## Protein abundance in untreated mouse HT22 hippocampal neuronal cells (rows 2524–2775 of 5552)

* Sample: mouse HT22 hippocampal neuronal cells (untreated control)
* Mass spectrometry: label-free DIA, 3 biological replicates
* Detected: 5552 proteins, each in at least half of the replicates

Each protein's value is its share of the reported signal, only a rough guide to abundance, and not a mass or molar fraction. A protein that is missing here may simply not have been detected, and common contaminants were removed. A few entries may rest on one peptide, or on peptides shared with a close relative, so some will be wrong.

2524. Eif2b4 – Translation initiation factor eIF2B subunit delta [Q61749] [27 ppm, found in 2 of 3]
2525. Zc3hav1 – Zinc finger CCCH-type antiviral protein 1 [Q3UPF5] [27 ppm]
2526. Pld3 – 5'-3' exonuclease PLD3 [O35405] [27 ppm]
2527. Stk24 – Serine/threonine-protein kinase 24 [Q99KH8] [27 ppm]
2528. Mtif2 – Translation initiation factor IF-2, mitochondrial [Q91YJ5] [27 ppm]
2529. Tab1 – TGF-beta-activated kinase 1 and MAP3K7-binding protein 1 [Q8CF89] [27 ppm]
2530. Aimp2 – Aminoacyl tRNA synthase complex-interacting multifunctional protein 2 [Q8R010] [27 ppm]
2531. Psmd4 – 26S proteasome non-ATPase regulatory subunit 4 [O35226] [27 ppm, found in 2 of 3]
2532. Slc7a5 – Large neutral amino acids transporter small subunit 1 [Q9Z127] [27 ppm]
2533. Ostf1 – Osteoclast-stimulating factor 1 [Q62422] [27 ppm]
2534. Kif3a – Kinesin-like protein KIF3A [P28741] [27 ppm]
2535. Farp1 – FERM, ARHGEF and pleckstrin domain-containing protein 1 [F8VPU2] [27 ppm]
2536. Ccar2 – Cell cycle and apoptosis regulator protein 2 [Q8VDP4] [27 ppm]
2537. Appl1 – DCC-interacting protein 13-alpha [Q8K3H0] [27 ppm, found in 2 of 3]
2538. Erg28 – Ergosterol biosynthetic protein 28 homolog [Q9ERY9] [27 ppm]
2539. Septin3 – Neuronal-specific septin-3 [Q9Z1S5] [27 ppm]
2540. Tyms – Thymidylate synthase [P07607] [27 ppm]
2541. Mcts2 – Malignant T-cell-amplified sequence 2 [Q9CQ21] [27 ppm]
2542. Ppil4 – Peptidyl-prolyl cis-trans isomerase-like 4 [Q9CXG3] [27 ppm]
2543. Rbms2 – RNA-binding motif, single-stranded-interacting protein 2 [Q8VC70] [27 ppm]
2544. Guf1 – Translation factor Guf1, mitochondrial [Q8C3X4] [27 ppm]
2545. Tmem126b – Complex I assembly factor TMEM126B, mitochondrial [Q9D1R1] [27 ppm]
2546. Mavs – Mitochondrial antiviral-signaling protein [Q8VCF0] [27 ppm]
2547. Tefm – Transcription elongation factor, mitochondrial [Q5SSK3] [27 ppm]
2548. Ercc6l – DNA excision repair protein ERCC-6-like [Q8BHK9] [27 ppm]
2549. Bin1 – Myc box-dependent-interacting protein 1 [O08539] [27 ppm]
2550. Card19 – Caspase recruitment domain-containing protein 19 [Q9D1I2] [27 ppm]
2551. Son – Protein SON [Q9QX47] [27 ppm, found in 2 of 3]
2552. Csrp1 – Cysteine and glycine-rich protein 1 [P97315] [27 ppm]
2553. Osbpl9 – Oxysterol-binding protein-related protein 9 [A2A8Z1] [27 ppm, found in 2 of 3]
2554. Mtpap – Poly(A) RNA polymerase, mitochondrial [Q9D0D3] [27 ppm]
2555. Txlng – Gamma-taxilin [Q8BHN1] [27 ppm]
2556. Pgm3 – Phosphoacetylglucosamine mutase [Q9CYR6] [27 ppm]
2557. Acox2 – Peroxisomal acyl-coenzyme A oxidase 2 [Q9QXD1] [27 ppm]
2558. Itpr3 – Inositol 1,4,5-trisphosphate-gated calcium channel ITPR3 [P70227] [27 ppm]
2559. Arl1 – ADP-ribosylation factor-like protein 1 [P61211] [27 ppm]
2560. Ip6k1 – Inositol hexakisphosphate kinase 1 [Q6PD10] [27 ppm]
2561. Lsm4 – U6 snRNA-associated Sm-like protein LSm4 [Q9QXA5] [27 ppm]
2562. Wdr3 – WD repeat-containing protein 3 [Q8BHB4] [27 ppm]
2563. Smyd5 – Protein-lysine N-trimethyltransferase SMYD5 [Q3TYX3] [27 ppm]
2564. Efhd2 – EF-hand domain-containing protein D2 [Q9D8Y0] [27 ppm]
2565. Reep5 – Receptor expression-enhancing protein 5 [Q60870] [27 ppm, found in 2 of 3]
2566. Exosc8 – Exosome complex component RRP43 [Q9D753] [27 ppm, found in 2 of 3]
2567. Psmg3 – Proteasome assembly chaperone 3 [Q9CZH3] [27 ppm]
2568. Cep55 – Centrosomal protein of 55 kDa [Q8BT07] [27 ppm]
2569. Nfs1 – Cysteine desulfurase [Q9Z1J3] [27 ppm]
2570. Prpf38a – Pre-mRNA-splicing factor 38A [Q4FK66] [27 ppm]
2571. Ddx19a – ATP-dependent RNA helicase DDX19A [Q61655] [27 ppm]
2572. Epn2 – Epsin-2 [Q8CHU3] [27 ppm]
2573. Tpp1 – Tripeptidyl-peptidase 1 [O89023] [27 ppm]
2574. Adi1 – Acireductone dioxygenase [Q99JT9] [27 ppm]
2575. Sdf2 – Stromal cell-derived factor 2 [Q9DCT5] [27 ppm]
2576. Uhrf1 – E3 ubiquitin-protein ligase UHRF1 [Q8VDF2] [27 ppm, found in 2 of 3]
2577. Dvl2 – Segment polarity protein dishevelled homolog DVL-2 [Q60838] [27 ppm]
2578. Gatad2a – Transcriptional repressor p66 alpha [Q8CHY6] [27 ppm, found in 2 of 3]
2579. Eed – Polycomb protein EED [Q921E6] [27 ppm]
2580. Ctc1 – CST complex subunit CTC1 [Q5SUQ9] [27 ppm]
2581. Aldh3a1 – Aldehyde dehydrogenase, dimeric NADP-preferring [P47739] [27 ppm, found in 2 of 3]
2582. Wasl – Actin nucleation-promoting factor WASL [Q91YD9] [27 ppm]
2583. Raf1 – RAF proto-oncogene serine/threonine-protein kinase [Q99N57] [27 ppm]
2584. Gamt – Guanidinoacetate N-methyltransferase [O35969] [27 ppm]
2585. Trim25 – E3 ubiquitin/ISG15 ligase TRIM25 [Q61510] [27 ppm]
2586. Mycbp2 – E3 ubiquitin-protein ligase MYCBP2 [Q7TPH6] [27 ppm]
2587. Nsun4 – 5-cytosine rRNA methyltransferase NSUN4 [Q9CZ57] [27 ppm]
2588. Golga7 – Golgin subfamily A member 7 [Q91W53] [27 ppm]
2589. Pitpnc1 – Cytoplasmic phosphatidylinositol transfer protein 1 [Q8K4R4] [26 ppm]
2590. Bcs1l – Mitochondrial chaperone BCS1 [Q9CZP5] [26 ppm]
2591. Rcl1 – RNA 3'-terminal phosphate cyclase-like protein [Q9JJT0] [26 ppm]
2592. Gtf2b – Transcription initiation factor IIB [P62915] [26 ppm]
2593. Brix1 – Ribosome biogenesis protein BRX1 homolog [Q9DCA5] [26 ppm]
2594. Pmvk – Phosphomevalonate kinase [Q9D1G2] [26 ppm]
2595. Ppig – Peptidyl-prolyl cis-trans isomerase G [A2AR02] [26 ppm]
2596. Sdf2l1 – Stromal cell-derived factor 2-like protein 1 [Q9ESP1] [26 ppm]
2597. Cbfb – Core-binding factor subunit beta [Q08024] [26 ppm, found in 2 of 3]
2598. Kif11 – Kinesin-like protein KIF11 [Q6P9P6] [26 ppm]
2599. Txnrd2 – Thioredoxin reductase 2, mitochondrial [Q9JLT4] [26 ppm]
2600. Phip – PH-interacting protein [Q8VDD9] [26 ppm]
2601. Rpe – Ribulose-phosphate 3-epimerase [Q8VEE0] [26 ppm]
2602. Cdh2 – Cadherin-2 [P15116] [26 ppm]
2603. Pabir1 – P2R1A-PPP2R2A-interacting phosphatase regulator 1 [Q9DB52] [26 ppm]
2604. Map1lc3b – Microtubule-associated protein 1 light chain 3 beta [Q9CQV6] [26 ppm]
2605. Ncaph – Condensin complex subunit 2 [Q8C156] [26 ppm]
2606. Heatr3 – HEAT repeat-containing protein 3 [Q8BQM4] [26 ppm]
2607. Stat5b – Signal transducer and activator of transcription 5B [P42232] [26 ppm, found in 2 of 3]
2608. Armc1 – Armadillo repeat-containing protein 1 [Q9D7A8] [26 ppm]
2609. Tsr2 – Pre-rRNA-processing protein TSR2 homolog [Q8C8T8] [26 ppm]
2610. Pex5 – Peroxisomal targeting signal 1 receptor [O09012] [26 ppm]
2611. Mon2 – Protein MON2 homolog [Q80TL7] [26 ppm]
2612. Pes1 – Pescadillo homolog [Q9EQ61] [26 ppm]
2613. Wbp2 – WW domain-binding protein 2 [P97765] [26 ppm, found in 2 of 3]
2614. Haus1 – HAUS augmin-like complex subunit 1 [Q8BHX1] [26 ppm]
2615. H1-1 – Histone H1.1 [P43275] [26 ppm]
2616. Macf1 – Microtubule-actin cross-linking factor 1, isoforms 1/2/3/4 [Q9QXZ0] [26 ppm, found in 2 of 3]
2617. Kntc1 – Kinetochore-associated protein 1 [Q8C3Y4] [26 ppm]
2618. Triobp – TRIO and F-actin-binding protein [Q99KW3] [26 ppm, found in 2 of 3]
2619. Utp20 – Small subunit processome component 20 homolog [Q5XG71] [26 ppm]
2620. Naaa – N-acylethanolamine-hydrolyzing acid amidase [Q9D7V9] [26 ppm]
2621. Lzic – Protein LZIC [Q8K3C3] [26 ppm]
2622. Eral1 – GTPase Era, mitochondrial [Q9CZU4] [26 ppm]
2623. Slc2a8 – Solute carrier family 2, facilitated glucose transporter member 8 [Q9JIF3] [26 ppm, found in 2 of 3]
2624. Map3k20 – Mitogen-activated protein kinase kinase kinase 20 [Q9ESL4] [26 ppm]
2625. Naa40 – N-alpha-acetyltransferase 40 [Q8VE10] [25 ppm]
2626. Gins4 – DNA replication complex GINS protein SLD5 [Q99LZ3] [25 ppm]
2627. Ube4b – Ubiquitin conjugation factor E4 B [Q9ES00] [25 ppm]
2628. Sec24a – Protein transport protein Sec24A [Q3U2P1] [25 ppm]
2629. Commd3 – COMM domain-containing protein 3 [Q63829] [25 ppm]
2630. Vamp7 – Vesicle-associated membrane protein 7 [P70280] [25 ppm]
2631. Bclaf1 – Bcl-2-associated transcription factor 1 [Q8K019] [25 ppm, found in 2 of 3]
2632. Rars2 – Probable arginine--tRNA ligase, mitochondrial [Q3U186] [25 ppm]
2633. Pold2 – DNA polymerase delta subunit 2 [O35654] [25 ppm]
2634. Ttk – Dual specificity protein kinase TTK [P35761] [25 ppm]
2635. Mapk8 – Mitogen-activated protein kinase 8 [Q91Y86] [25 ppm]
2636. Cip2a – Protein CIP2A [Q8BWY9] [25 ppm, found in 2 of 3]
2637. Haus4 – HAUS augmin-like complex subunit 4 [Q8BFT2] [25 ppm]
2638. Cpsf1 – Cleavage and polyadenylation specificity factor subunit 1 [Q9EPU4] [25 ppm]
2639. Stat3 – Signal transducer and activator of transcription 3 [P42227] [25 ppm]
2640. Tp53bp1 – TP53-binding protein 1 [P70399] [25 ppm]
2641. Kat7 – Histone acetyltransferase KAT7 [Q5SVQ0] [25 ppm]
2642. Rab3gap1 – Rab3 GTPase-activating protein catalytic subunit [Q80UJ7] [25 ppm]
2643. Rdh11 – Retinol dehydrogenase 11 [Q9QYF1] [25 ppm]
2644. Celf2 – CUGBP Elav-like family member 2 [Q9Z0H4] [25 ppm]
2645. Trmt10c – tRNA methyltransferase 10 homolog C [Q3UFY8] [25 ppm]
2646. Mgmt – Methylated-DNA--protein-cysteine methyltransferase [P26187] [25 ppm]
2647. Ptpra – Receptor-type tyrosine-protein phosphatase alpha [P18052] [25 ppm]
2648. Gid8 – Glucose-induced degradation protein 8 homolog [Q9D7M1] [25 ppm]
2649. Siae – Sialate O-acetylesterase [P70665] [25 ppm]
2650. Commd2 – COMM domain-containing protein 2 [Q8BXC6] [25 ppm]
2651. Eps8l2 – Epidermal growth factor receptor kinase substrate 8-like protein 2 [Q99K30] [25 ppm]
2652. Lig3 – DNA ligase 3 [P97386] [25 ppm]
2653. Kif27 – Kinesin-like protein KIF27 [Q7M6Z4] [25 ppm]
2654. Casp7 – Caspase-7 [P97864] [25 ppm]
2655. Mrpl23 – Large ribosomal subunit protein uL23m [O35972] [25 ppm]
2656. Nid1 – Nidogen-1 [P10493] [25 ppm]
2657. Usp4 – Ubiquitin carboxyl-terminal hydrolase 4 [P35123] [25 ppm]
2658. Mre11 – Double-strand break repair protein MRE11 [Q61216] [25 ppm]
2659. Fam98a – Protein FAM98A [Q3TJZ6] [25 ppm]
2660. Akap8l – A-kinase anchor protein 8-like [Q9R0L7] [25 ppm]
2661. Cops7b – COP9 signalosome complex subunit 7b [Q8BV13] [25 ppm]
2662. Nifk – MKI67 FHA domain-interacting nucleolar phosphoprotein [Q91VE6] [25 ppm]
2663. Nup188 – Nucleoporin NUP188 [Q6ZQH8] [25 ppm]
2664. Bloc1s4 – Biogenesis of lysosome-related organelles complex 1 subunit 4 [Q8VED2] [25 ppm]
2665. Hcfc2 – Host cell factor 2 [Q9D968] [25 ppm, found in 2 of 3]
2666. Glmn – Glomulin [Q8BZM1] [25 ppm]
2667. Mtx2 – Metaxin-2 [O88441] [25 ppm]
2668. Tp53rkb – EKC/KEOPS complex subunit Tp53rkb [Q99PW4] [25 ppm]
2669. Impdh1 – Inosine-5'-monophosphate dehydrogenase 1 [P50096] [25 ppm]
2670. Aifm2 – Ferroptosis suppressor protein 1 [Q8BUE4] [25 ppm]
2671. Nf1 – Neurofibromin [Q04690] [25 ppm]
2672. Rab9a – Ras-related protein Rab-9A [Q9R0M6] [25 ppm]
2673. Tspan9 – Tetraspanin-9 [Q8BJU2] [25 ppm]
2674. Fbxo22 – F-box only protein 22 [Q78JE5] [25 ppm]
2675. Serpinf1 – Pigment epithelium-derived factor [P97298] [25 ppm]
2676. Dbn1 – Drebrin [Q9QXS6] [25 ppm]
2677. Ddx49 – Probable ATP-dependent RNA helicase DDX49 [Q4FZF3] [25 ppm]
2678. Ddx51 – ATP-dependent RNA helicase DDX51 [Q6P9R1] [25 ppm]
2679. Oxnad1 – Oxidoreductase NAD-binding domain-containing protein 1 [Q8VE38] [25 ppm]
2680. Pacc1 – Proton-activated chloride channel [Q9D771] [25 ppm]
2681. Sars2 – Serine--tRNA ligase, mitochondrial [Q9JJL8] [25 ppm]
2682. Ufsp2 – Ufm1-specific protease 2 [Q99K23] [25 ppm]
2683. Carm1 – Histone-arginine methyltransferase CARM1 [Q9WVG6] [25 ppm]
2684. Med23 – Mediator of RNA polymerase II transcription subunit 23 [Q80YQ2] [25 ppm]
2685. Pip4k2b – Phosphatidylinositol 5-phosphate 4-kinase type-2 beta [Q80XI4] [25 ppm]
2686. Pex3 – Peroxisomal biogenesis factor 3 [Q9QXY9] [25 ppm]
2687. Il6st – Interleukin-6 receptor subunit beta [Q00560] [25 ppm]
2688. Slc35b2 – Adenosine 3'-phospho 5'-phosphosulfate transporter 1 [Q91ZN5] [25 ppm]
2689. Tbc1d9b – TBC1 domain family member 9B [Q5SVR0] [25 ppm]
2690. Nudt12 – NAD-capped RNA hydrolase NUDT12 [Q9DCN1] [24 ppm, found in 2 of 3]
2691. U2surp – U2 snRNP-associated SURP motif-containing protein [Q6NV83] [24 ppm, found in 2 of 3]
2692. Dph5 – Diphthine methyl ester synthase [Q9CWQ0] [24 ppm]
2693. Atg4b – Cysteine protease ATG4B [Q8BGE6] [24 ppm]
2694. Dnajb4 – DnaJ homolog subfamily B member 4 [Q9D832] [24 ppm]
2695. Ccz1 – Vacuolar fusion protein CCZ1 homolog [Q8C1Y8] [24 ppm]
2696. Cmc1 – COX assembly mitochondrial protein homolog [Q9CPZ8] [24 ppm]
2697. Phf5a – PHD finger-like domain-containing protein 5A [P83870] [24 ppm]
2698. Rrp7a – Ribosomal RNA-processing protein 7 homolog A [Q9D1C9] [24 ppm]
2699. Mrps2 – Small ribosomal subunit protein uS2m [Q924T2] [24 ppm]
2700. Akap8 – A-kinase anchor protein 8 [Q9DBR0] [24 ppm]
2701. Dusp3 – Dual specificity protein phosphatase 3 [Q9D7X3] [24 ppm]
2702. Ptpn2 – Tyrosine-protein phosphatase non-receptor type 2 [Q06180] [24 ppm]
2703. P3h3 – Prolyl 3-hydroxylase 3 [Q8CG70] [24 ppm]
2704. Actr10 – Actin-related protein 10 [Q9QZB7] [24 ppm]
2705. Cnot9 – CCR4-NOT transcription complex subunit 9 [Q9JKY0] [24 ppm]
2706. Isca2 – Iron-sulfur cluster assembly 2 homolog, mitochondrial [Q9DCB8] [24 ppm]
2707. Sorbs3 – Vinexin [Q9R1Z8] [24 ppm]
2708. Mgat1 – Alpha-1,3-mannosyl-glycoprotein 2-beta-N-acetylglucosaminyltransferase [P27808] [24 ppm]
2709. Plpp3 – Phospholipid phosphatase 3 [Q99JY8] [24 ppm, found in 2 of 3]
2710. Kifbp – KIF-binding protein [Q6ZPU9] [24 ppm]
2711. Mfn1 – Mitofusin-1 [Q811U4] [24 ppm]
2712. Nqo2 – Ribosyldihydronicotinamide dehydrogenase [quinone] [Q9JI75] [24 ppm]
2713. Ubr2 – E3 ubiquitin-protein ligase UBR2 [Q6WKZ8] [24 ppm]
2714. Jpt1 – Jupiter microtubule associated homolog 1 [P97825] [24 ppm, found in 2 of 3]
2715. Marf1 – Meiosis regulator and mRNA stability factor 1 [Q8BJ34] [24 ppm]
2716. Gss – Glutathione synthetase [P51855] [24 ppm]
2717. Cmtr1 – Cap-specific mRNA (nucleoside-2'-O-)-methyltransferase 1 [Q9DBC3] [24 ppm]
2718. Mgst2 – Microsomal glutathione S-transferase 2 [A2RST1] [24 ppm]
2719. Fuca2 – Plasma alpha-L-fucosidase [Q99KR8] [24 ppm]
2720. Tbl1x – F-box-like/WD repeat-containing protein TBL1X [Q9QXE7] [24 ppm, found in 2 of 3]
2721. Mapk14 – Mitogen-activated protein kinase 14 [P47811] [24 ppm, found in 2 of 3]
2722. Tbc1d5 – TBC1 domain family member 5 [Q80XQ2] [24 ppm]
2723. Dysf – Dysferlin [Q9ESD7] [24 ppm]
2724. Nhlrc3 – NHL repeat-containing protein 3 [Q8CCH2] [24 ppm, found in 2 of 3]
2725. Amdhd2 – N-acetylglucosamine-6-phosphate deacetylase [Q8JZV7] [24 ppm]
2726. Znf219 – Zinc finger protein 219 [Q6IQX8] [24 ppm, found in 2 of 3]
2727. Ptpn9 – Tyrosine-protein phosphatase non-receptor type 9 [O35239] [24 ppm]
2728. Nubpl – Iron-sulfur cluster transfer protein NUBPL [Q9CWD8] [24 ppm]
2729. Hacd2 – Very-long-chain (3R)-3-hydroxyacyl-CoA dehydratase 2 [Q9D3B1] [24 ppm]
2730. Sumf1 – Formylglycine-generating enzyme [Q8R0F3] [24 ppm]
2731. Cfdp1 – Craniofacial development protein 1 [O88271] [24 ppm, found in 2 of 3]
2732. Pdcd10 – Programmed cell death protein 10 [Q8VE70] [24 ppm]
2733. Nup133 – Nuclear pore complex protein Nup133 [Q8R0G9] [24 ppm, found in 2 of 3]
2734. Dctn4 – Dynactin subunit 4 [Q8CBY8] [24 ppm, found in 2 of 3]
2735. Wee1 – Wee1-like protein kinase [P47810] [24 ppm]
2736. Glt8d2 – Glycosyltransferase 8 domain-containing protein 2 [Q640P4] [24 ppm]
2737. Iigp1 – Interferon-inducible GTPase 1 [Q9QZ85] [24 ppm]
2738. Nup88 – Nuclear pore complex protein Nup88 [Q8CEC0] [24 ppm]
2739. Laptm4a – Lysosomal-associated transmembrane protein 4A [Q60961] [24 ppm, found in 2 of 3]
2740. Itsn1 – Intersectin-1 [Q9Z0R4] [24 ppm]
2741. Pgpep1 – Pyroglutamyl-peptidase 1 [Q9ESW8] [24 ppm]
2742. Gbe1 – 1,4-alpha-glucan-branching enzyme [Q9D6Y9] [24 ppm]
2743. Metap1d – Methionine aminopeptidase 1D, mitochondrial [Q9CPW9] [24 ppm]
2744. Casp12 – Caspase-12 [O08736] [24 ppm]
2745. Cpne9 – Copine-9 [Q1RLL3] [24 ppm]
2746. Antxr2 – Anthrax toxin receptor 2 [Q6DFX2] [24 ppm]
2747. Exosc7 – Exosome complex exonuclease RRP42 [Q9D0M0] [24 ppm]
2748. Csad – Cysteine sulfinic acid decarboxylase [Q9DBE0] [24 ppm]
2749. Chchd3 – MICOS complex subunit Mic19 [Q9CRB9] [24 ppm]
2750. Ndufa5 – NADH dehydrogenase [ubiquinone] 1 alpha subcomplex subunit 5 [Q9CPP6] [24 ppm]
2751. Aqr – RNA helicase aquarius [Q8CFQ3] [24 ppm]
2752. Glyr1 – Cytokine-like nuclear factor N-PAC [Q922P9] [24 ppm]
2753. Gatd3 – Glutamine amidotransferase-like class 1 domain-containing protein 3, mitochondrial [Q9D172] [24 ppm]
2754. Mvd – Diphosphomevalonate decarboxylase [Q99JF5] [24 ppm]
2755. Fdx2 – Ferredoxin-2, mitochondrial [Q9CPW2] [24 ppm]
2756. Maz – Myc-associated zinc finger protein [P56671] [24 ppm, found in 2 of 3]
2757. Srp9 – Signal recognition particle 9 kDa protein [P49962] [24 ppm]
2758. Arhgef7 – Rho guanine nucleotide exchange factor 7 [Q9ES28] [24 ppm]
2759. Pnn – Pinin [O35691] [24 ppm]
2760. Exoc1 – Exocyst complex component 1 [Q8R3S6] [24 ppm]
2761. Tmem115 – Transmembrane protein 115 [Q9WUH1] [24 ppm, found in 2 of 3]
2762. Gphn – Gephyrin [Q8BUV3] [24 ppm]
2763. Nup214 – Nuclear pore complex protein Nup214 [Q80U93] [24 ppm]
2764. Dnase2 – Deoxyribonuclease-2-alpha [P56542] [23 ppm]
2765. Wipi1 – WD repeat domain phosphoinositide-interacting protein 1 [Q8R3E3] [23 ppm]
2766. Hsd17b7 – 3-keto-steroid reductase/17-beta-hydroxysteroid dehydrogenase 7 [O88736] [23 ppm]
2767. Sec11c – Signal peptidase complex catalytic subunit SEC11C [Q9D8V7] [23 ppm]
2768. Pip4k2c – Phosphatidylinositol 5-phosphate 4-kinase type-2 gamma [Q91XU3] [23 ppm]
2769. Mgat5 – Alpha-1,6-mannosylglycoprotein 6-beta-N-acetylglucosaminyltransferase A [Q8R4G6] [23 ppm]
2770. Abcc5 – ATP-binding cassette sub-family C member 5 [Q9R1X5] [23 ppm, found in 2 of 3]
2771. Sun1 – SUN domain-containing protein 1 [Q9D666] [23 ppm]
2772. Bcl2l1 – Bcl-2-like protein 1 [Q64373] [23 ppm]
2773. Bicd2 – Protein bicaudal D homolog 2 [Q921C5] [23 ppm, found in 2 of 3]
2774. Wdr70 – WD repeat-containing protein 70 [Q3TWF6] [23 ppm]
2775. Uaca – Uveal autoantigen with coiled-coil domains and ankyrin repeats [Q8CGB3] [23 ppm, found in 2 of 3]